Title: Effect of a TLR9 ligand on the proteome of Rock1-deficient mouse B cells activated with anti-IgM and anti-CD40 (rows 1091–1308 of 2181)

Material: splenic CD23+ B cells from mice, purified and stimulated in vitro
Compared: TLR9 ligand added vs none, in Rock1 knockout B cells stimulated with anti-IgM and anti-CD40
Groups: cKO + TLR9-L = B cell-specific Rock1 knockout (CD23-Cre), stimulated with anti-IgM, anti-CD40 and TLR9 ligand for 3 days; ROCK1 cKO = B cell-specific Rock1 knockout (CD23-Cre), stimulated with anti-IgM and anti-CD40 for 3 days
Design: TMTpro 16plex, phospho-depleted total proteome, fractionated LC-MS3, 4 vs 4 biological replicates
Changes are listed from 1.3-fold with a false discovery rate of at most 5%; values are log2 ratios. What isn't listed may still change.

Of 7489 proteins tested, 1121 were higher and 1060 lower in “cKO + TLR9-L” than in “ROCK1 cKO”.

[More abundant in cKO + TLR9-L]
Gnpnat1 [Q9JK38]: +0.6, q=3e-05; Cmpk1 [Q9DBP5]: +0.6, q=4e-05; Erich1 [Q3UGP3]: +0.6, q=0.0002; Psph [Q99LS3]: +0.6, q=0.0008; Cyth2 [Q99KH2]: +0.6, q=3e-05; Usp28 [Q5I043]: +0.6, q=3e-06; Stk26 [A2AD85]: +0.6, q=1e-05; Gpd1l [Q3ULJ0]: +0.6, q=0.0001; Atp8a1 [A1L332]: +0.6, q=2e-05; Zdhhc20 [Q5Y5T1]: +0.6, q=6e-06; Gtpbp4 [Q99ME9]: +0.6, q=5e-06; Grk2 [Q7TS64]: +0.6, q=0.0001; Os9 [Q8K2C7]: +0.6, q=2e-06; Scd2 [P13011]: +0.6, q=0.04; Rasa4 [Q6PFQ7]: +0.6, q=0.003; Oat [Q3UKT3]: +0.6, q=5e-06; Slc3a2 [P10852]: +0.6, q=0.0002; Dnm3 [E9QLL2]: +0.6, q=8e-05; Sil1 [Q9EPK6]: +0.6, q=6e-07; Sord [Q64442]: +0.6, q=9e-06; Pycr2 [Q3TMZ1]: +0.6, q=3e-05; Timm10b [Q9WV96]: +0.6, q=0.005; Ube2j1 [Q3UDP8]: +0.6, q=0.0003; Ak6 [Q8VCP8]: +0.6, q=7e-05; Zc3h12d [E9QNR7]: +0.6, q=1e-05; Dhdds [A3KGL3]: +0.6, q=0.0008; Dnph1 [Q80VJ3]: +0.6, q=0.001; Riok3 [Q9DBU3]: +0.6, q=1e-05; Ndufaf6 [A2AIL4]: +0.6, q=0.0002; Pter [Q60866]: +0.6, q=0.0006.
Ccndbp1 [A0A0R4J177]: +0.6, q=0.0002; Mars1 [Q68FL6]: +0.6, q=8e-06; Gbp2 [Q9Z0E6]: +0.6, q=0.002; Dmxl1 [Q6PNC0]: +0.6, q=6e-06; Hbbt1 [A8DUK7]: +0.6, q=0.04; Desi1 [Q9CQT7]: +0.6, q=5e-05; Ctps1 [P70698]: +0.6, q=1e-05; Fcf1 [Q9CTH6]: +0.6, q=3e-05; Nek1 [B2RXQ4]: +0.6, q=9e-07; Grap2 [Q3U0E8]: +0.6, q=0.02; Bax [Q544Z6]: +0.6, q=0.006; Rnf126 [Q3U3G2]: +0.6, q=0.0002; Fam117a [Q7TNF9]: +0.6, q=0.007; Il16 [O54824]: +0.6, q=0.0004; Fxr2 [Q6P5B5]: +0.6, q=9e-06; Cpn1 [Q9JJN5]: +0.6, q=0.0003; Echdc1 [Q9D9V3]: +0.6, q=9e-05; Stambpl1 [Q76N33]: +0.6, q=2e-06; Tmlhe [Q91ZE0]: +0.6, q=4e-05; Adipor1 [Q53YY4]: +0.6, q=0.002; Gm11127 [A7VMS2]: +0.6, q=0.0008; Tmem243 [B2RVB9]: +0.6, q=0.0007; Rpl27a [P14115]: +0.6, q=4e-06; Tec [Q3U436]: +0.6, q=9e-05; Tbcel [Q8C5W3]: +0.6, q=0.0001; Sypl [D6RFU9]: +0.6, q=0.0005; Bcr [Q6PAJ1]: +0.6, q=0.0002; Dok3 [Q9QZK7]: +0.6, q=4e-05; Ccdc88c [Q6VGS5]: +0.6, q=5e-06; Wdr11 [G5E8J3]: +0.6, q=8e-06.
Mtfr1l [Q9CWE0]: +0.6, q=0.003; Endod1 [Q8C522]: +0.6, q=5e-05; Rabggta [Q9JHK4]: +0.6, q=3e-06; Ebf1 [Q5SWK4]: +0.6, q=6e-05; Ssh2 [Q5SW75]: +0.6, q=3e-06; Lrch1 [Q3UP01]: +0.6, q=2e-06; Myo19 [Q5SV80]: +0.6, q=0.0004; Atp13a2 [E9Q2A4]: +0.6, q=0.0001; Rpl17 [Q80V08]: +0.6, q=9e-06; Creld2 [Q9CYA0]: +0.6, q=0.0009; Ccdc43 [Q9CR29]: +0.6, q=0.0004; Sqstm1 [Q64337]: +0.6, q=6e-05; Usb1 [Q91W78]: +0.6, q=1e-05; Apba3 [O88888]: +0.6, q=0.0001; Helb [Q6NVF4]: +0.6, q=1e-05; Brwd3 [A2AHJ4]: +0.6, q=0.0003; Pgm2 [Q7TSV4]: +0.6, q=1e-06; Il17ra [Q60943]: +0.6, q=0.0002; Ccm2 [Q8K2Y9]: +0.6, q=0.001; Sec11c [D3Z5H3]: +0.6, q=0.002; Arhgap25 [Q8BYW1]: +0.6, q=2e-06; Cd22 [P35329]: +0.6, q=0.004; Helz2 [A2AS03]: +0.6, q=7e-06; Msi2 [Q920Q6]: +0.6, q=4e-06; Xpot [A0A1W2P7Q6]: +0.6, q=3e-05; Selenot [P62342]: +0.6, q=0.001; Dcaf11 [Q91VU6]: +0.6, q=4e-05; Noc3l [Q8VI84]: +0.6, q=8e-06; Twf1 [Q91YR1]: +0.6, q=0.0008; Serpinb1a [Q9D154]: +0.6, q=0.0005.
Nsdhl [Q3US15]: +0.6, q=2e-05; Hsph1 [Q61699]: +0.6, q=4e-05; Ralb [Q8CCG5]: +0.6, q=6e-05; Ncoa1 [P70365]: +0.6, q=5e-06; Hyou1 [Q9JKR6]: +0.6, q=2e-06; Wdr7 [Q920I9]: +0.6, q=1e-05; Eif2b1 [Q3UZR8]: +0.6, q=6e-05; Rpusd3 [Q14AI6]: +0.6, q=0.0004; Ehd4 [Q3TM70]: +0.6, q=7e-06; Lmtk2 [Q3TYD6]: +0.6, q=7e-06; Dnajc21 [E9Q8D0]: +0.6, q=0.0004; Hdlbp [Q8VDJ3]: +0.6, q=2e-05; Fndc3a [F6TLV3]: +0.6, q=5e-06; Fuca2 [Q99KR8]: +0.6, q=0.0003; Rpl14 [Q9CR57]: +0.6, q=0.005; Naa40 [Q8VE10]: +0.6, q=0.0003; Brox [Q8K2Q7]: +0.6, q=5e-06; Rpl24 [Q3UW40]: +0.6, q=3e-05; Polrmt [Q3U3J3]: +0.6, q=0.0008.

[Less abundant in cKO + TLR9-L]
Rmi1 [Q9D4G9]: -0.6, q=5e-05; Vdac1 [Q60932]: -0.6, q=0.0003; Cdk5rap2 [Q0VGR5]: -0.6, q=1e-05; Tbcb [Q9D1E6]: -0.6, q=0.0002; Ska2 [Q9CR46]: -0.6, q=0.002; Tmem41b [Q8K1A5]: -0.6, q=0.002; Tjp2 [A0A3B2WBH9]: -0.6, q=0.001; Sgo2a [Q7TSY8]: -0.6, q=0.0003.
Psme3ip1 [Q91WE2]: -0.6, q=8e-05; Tor1aip1 [Q921T2]: -0.6, q=3e-05; Ap3m2 [Q8R2R9]: -0.6, q=6e-05; Spag5 [Q7TME2]: -0.6, q=0.003; Cyp20a1 [Q8BKE6]: -0.6, q=1e-05; Tacc3 [Q9JJ11]: -0.6, q=0.002; Ino80b [A0A6Q6QAE5]: -0.6, q=4e-05; Pou2f1 [F8VQL7]: -0.6, q=0.0001.
Sptlc1 [Q8C295]: -0.6, q=0.0005; Rcsd1 [Q3UZA1]: -0.6, q=0.0001; Fanci [Q8K368]: -0.6, q=1e-05; Zbp1 [A2APF7]: -0.6, q=0.002; Dnajc25 [A2ALW5]: -0.6, q=0.0006; Fam53b [Q8BGR5]: -0.6, q=0.0007; Atxn7l3b [Q3UD01]: -0.6, q=0.0002; Tmsb4x [P20065]: -0.6, q=0.04.
Cdca8 [Q8BHX3]: -0.6, q=0.0003; Syf2 [Q9D198]: -0.6, q=0.0001; Gpr132 [Q9Z282]: -0.6, q=0.007; Cdkn2aipnl [Q9D211]: -0.6, q=8e-05; Nosip [Q9D6T0]: -0.6, q=6e-05; Csrp1 [P97315]: -0.6, q=0.0002; Mkrn1 [F6S742]: -0.6, q=8e-05; Rtf1 [A2AQ19]: -0.6, q=3e-06.
Zbtb1 [Q3V277]: -0.6, q=0.0002; Ndufb4 [Q9CQC7]: -0.6, q=0.003; Ccnb1 [Q3UWL3]: -0.6, q=0.002; Fan1 [Q69ZT1]: -0.6, q=0.001; Prp4k [Q61136]: -0.6, q=1e-05; Kat7 [Q1AJD0]: -0.6, q=2e-06; Rnf2 [Q9CQJ4]: -0.6, q=0.0004; Jpt1 [P97825]: -0.6, q=0.004.
Nelfe [P19426]: -0.5, q=4e-05; Aurkb [O70126]: -0.5, q=0.0009; Ece1 [Q4PZA2]: -0.5, q=0.001; Ado [Q6PDY2]: -0.5, q=4e-05; Adap1 [E9PY16]: -0.5, q=0.005; Fyco1 [Q8VDC1]: -0.5, q=3e-05; Man1a1 [P45700]: -0.5, q=0.0002; Abcb10 [Q9JI39]: -0.5, q=0.0004.
Znf428 [Q8C1M2]: -0.5, q=0.007; Zfp119b [Q52L69]: -0.5, q=0.0008; Pdcd2 [A0A0R4J0N5]: -0.5, q=3e-05; Klf3 [Q545J5]: -0.5, q=4e-05; U2af1l4 [E9Q1I7]: -0.5, q=0.02; Znf513 [Q6PD29]: -0.5, q=9e-05; Cdc42 [P60766]: -0.5, q=1e-05; Ess2 [Q3UFM6]: -0.5, q=5e-05.
Zfp397 [Q7TNK4]: -0.5, q=0.0001; Csad [Q9DBE0]: -0.5, q=2e-05; Atad2 [G3X963]: -0.5, q=2e-05; Septin11 [Q8C1B7]: -0.5, q=3e-05; Ppcdc [Q8BZB2]: -0.5, q=0.01; Myh10 [Q5SV64]: -0.5, q=0.0004; Gpatch4 [Q3TFK5]: -0.5, q=0.0001; Apmap [Q9D7N9]: -0.5, q=0.0003.
Cbx3 [Q9DCC5]: -0.5, q=4e-06; Gltp [Q3U011]: -0.5, q=0.0002; 1110065P20Rik [V9GXF1]: -0.5, q=0.0009; Cnep1r1 [Q3UJ81]: -0.5, q=0.0006; Ly6e [A0A087WQ65]: -0.5, q=0.0006; Nsd2 [Q8BVE8]: -0.5, q=7e-05; Cbfb [Q08024]: -0.5, q=2e-05; Irf2bp2 [E9Q1P8]: -0.5, q=0.0002.
Fhod1 [Q6P9Q4]: -0.5, q=5e-06; Xxylt1 [Q3U4G3]: -0.5, q=0.0006; Gpx1 [P11352]: -0.5, q=0.0001; Ptpre [A0A1B0GRT6]: -0.5, q=0.0002; Tyk2 [Q3U447]: -0.5, q=3e-05; Lmf2 [Q8C3X8]: -0.5, q=0.0002; Ppp4r3b [Q922R5]: -0.5, q=0.0002; L3mbtl3 [Q8BLB7]: -0.5, q=4e-05.
Lig1 [Q3U4X8]: -0.5, q=8e-06; Anln [Q8K298]: -0.5, q=0.001; Racgap1 [Q9WVM1]: -0.5, q=0.0006; Dnajc17 [Q91WT4]: -0.5, q=0.0006; Cenpk [A0A0R4J037]: -0.5, q=2e-05; Elf4 [Q9Z2U4]: -0.5, q=0.0003; Pwwp2a [Z4YKW0]: -0.5, q=0.002; Slc25a11 [Q5SX53]: -0.5, q=0.0007.
Bub3 [A0A140LHA2]: -0.5, q=6e-06; Trim30d [E9PWL0]: -0.5, q=0.0009; Ap1g2 [O88512]: -0.5, q=2e-06; Maco1 [Q7TQE6]: -0.5, q=0.0002; Efhd2 [Q8C845]: -0.5, q=2e-05; Pld3 [O35405]: -0.5, q=0.02; Apex2 [Q68G58]: -0.5, q=0.004; Dxo [A0A0R4J288]: -0.5, q=0.0002.
Dpysl2 [O08553]: -0.5, q=2e-05; Pde7a [P70453]: -0.5, q=5e-05; Ifi203 [E9QAN9]: -0.5, q=0.0003; Trim30a [P15533]: -0.5, q=0.0002; Cd72 [A2AIN5]: -0.5, q=6e-05; Bend5 [Q8C6D4]: -0.5, q=0.001; Znhit3 [Q9CQK1]: -0.5, q=0.001; Cox7a2 [P48771]: -0.5, q=0.0002.
Rbmx [Q9WV02]: -0.5, q=7e-06; Rtf2 [Q99K95]: -0.5, q=7e-05; Usp6nl [Q80XC3]: -0.5, q=0.001; Pfkfb4 [Q6DTY7]: -0.5, q=8e-05; Ndufb5 [Q8BU20]: -0.5, q=0.0004.